GCLC – Glutamate-cysteine ligase catalytic subunit in Chlorocebus sabaeus [A0A0D9RL47]

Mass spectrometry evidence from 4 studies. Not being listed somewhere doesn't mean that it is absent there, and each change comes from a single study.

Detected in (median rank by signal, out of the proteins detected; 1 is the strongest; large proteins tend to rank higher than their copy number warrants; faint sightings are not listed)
  Vero E6 cells: rank 1800 of 5100 (2 studies, 1200 to 2300)
  Vero E6 cells (Chlorocebus sabaeus with Severe acute respiratory syndrome coronavirus 2): rank 1800 of 4400 (3 studies, 1400 to 2500)
  COS-7 cells: rank 3300 of 7900 (1 study)